# Large1 – Xylosyl- and glucuronyltransferase LARGE1, Mus musculus [Q9Z1M7]

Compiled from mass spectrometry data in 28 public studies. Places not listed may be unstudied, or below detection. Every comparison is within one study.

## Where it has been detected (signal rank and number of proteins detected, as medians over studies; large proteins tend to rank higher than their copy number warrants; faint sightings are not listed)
- dorsal root ganglion [no. 2800 of 8800 (2 studies, 700 to 4900)]
- Purkinje cells [no. 1700 of 2600 (1 study)]
- cardiomyocytes [no. 2600 of 5500 (1 study)]
- heart [no. 3100 of 5300 (2 studies, 3000 to 3200)]
- podocytes [no. 3700 of 7400 (1 study)]
- cortical neurons [no. 3500 of 6500 (2 studies, 2900 to 4100)]
- hippocampal neurons [no. 3700 of 7300 (2 studies, 3100 to 4400)]
- forebrain excitatory neurons [no. 3100 of 4700 (1 study)]
- mini-oocytes [no. 3600 of 6000 (1 study)]
- hippocampus [no. 3800 of 6300 (2 studies, 3600 to 4000)]
- lung fibroblasts [no. 4400 of 7100 (1 study)]
- IMG microglial cells [no. 4700 of 7700 (2 studies, 4300 to 5000)]
- brain [no. 5300 of 8800 (2 studies, 4500 to 6200)]
- fibroblasts [no. 5100 of 7900 (1 study)]
- embryonic fibroblasts [no. 5000 of 7600 (4 studies, 4300 to 6000)]
- primary neurons [no. 5900 of 9200 (1 study)]

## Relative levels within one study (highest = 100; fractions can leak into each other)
- dorsal root ganglion 100, sciatic nerve 2

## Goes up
- CYLD-deficient vs wild-type, day 3 of reprogramming — mouse embryonic fibroblasts and early iPSC colonies during reprogramming with Yamanaka factors — 1.7x (n=3)
- 450 mOsm/l medium vs 350 mOsm/l control, both at 37 °C — quiescent primary lung fibroblasts from mice, grown to confluence in culture — 1.4x (n=2)

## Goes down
- 24 h 2D culture of primary hepatocytes vs whole liver — primary hepatocytes isolated from liver of adult male C57BL/6NTac mice and 2D-cultured vs liver of adult male C57BL/6NTac mice — quantified only in Liver (n=8)

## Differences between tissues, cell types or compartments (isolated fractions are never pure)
- dorsal spinal cord vs dorsal root ganglia — Mus musculus — quantified only in DRG (n=6)

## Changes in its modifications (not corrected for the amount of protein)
- S64 phosphorylation (Q9Z1M7): 32 °C vs 37 °C, both in 350 mOsm/l medium — quiescent primary lung fibroblasts from mice, grown to confluence in culture — 2x higher (n=2)